## Probable S-(hydroxymethyl)glutathione dehydrogenase 1 (SPBC1539.07c), Schizosaccharomyces pombe

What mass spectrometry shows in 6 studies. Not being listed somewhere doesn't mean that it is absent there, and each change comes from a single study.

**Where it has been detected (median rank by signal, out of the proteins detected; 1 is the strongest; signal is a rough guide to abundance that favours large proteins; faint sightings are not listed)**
• cultured cells; rank 700 of 1800 (4 studies, 530 to 760)

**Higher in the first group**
• phosphate-free medium for 8 h vs before starvation, in Schizosaccharomyces pombe whole-cell lysates: 1.3-fold
• phosphate-free medium for 12 h vs before starvation, in Schizosaccharomyces pombe whole-cell lysates: 1.4-fold
• phosphate-free medium for 24 h vs before starvation, in Schizosaccharomyces pombe whole-cell lysates: 1.5-fold
• phosphate starvation for 12 h vs phosphate-replete medium, in culture medium of Schizosaccharomyces pombe cells grown in defined synthetic medium for 12 h: 3.4-fold (n=3)